**Oligopeptide ABC transporter ATP-binding protein (SCO5479) in Streptomyces coelicolor**

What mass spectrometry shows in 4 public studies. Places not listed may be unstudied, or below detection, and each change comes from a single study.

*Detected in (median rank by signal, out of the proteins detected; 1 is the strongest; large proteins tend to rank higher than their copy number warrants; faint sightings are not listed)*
cultured cells [no. 310 of 1900 (4 studies, 190 to 610)]

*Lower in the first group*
strain 8H1B vs wild type [Streptomyces coelicolor colonies grown on SFM agar]: 3.6-fold (n=3)
strain 9H1A vs wild type [Streptomyces coelicolor colonies grown on SFM agar]: 2.1-fold (n=3)
strain 9H1B vs wild type [Streptomyces coelicolor colonies grown on SFM agar]: 2-fold (n=3)